# Zinc finger protein FZF1 (FZF1), Saccharomyces cerevisiae

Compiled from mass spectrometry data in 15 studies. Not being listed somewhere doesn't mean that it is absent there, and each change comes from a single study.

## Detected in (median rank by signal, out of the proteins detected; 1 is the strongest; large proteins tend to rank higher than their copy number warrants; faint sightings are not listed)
  cultured cells | #2200 of 3900 (12 studies, middle half 1800 to 2600)

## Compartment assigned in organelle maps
  nucleus | yeast cells

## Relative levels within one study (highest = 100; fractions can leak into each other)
  fractions of cultured cells: 30 kDa filter retentate 100, 50 kDa filter retentate 92, 100 kDa filter retentate 43

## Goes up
  Saccharomyces cerevisiae chemostat cultures at dilution rate 0.2 per hour; nitrogen limitation (C/N 50) vs carbon limitation: 1.4x (n=2)

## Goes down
  wild-type Saccharomyces cerevisiae cells grown in SCD medium; rpn4 deletion vs wild type, both untreated: 1.8x (n=4)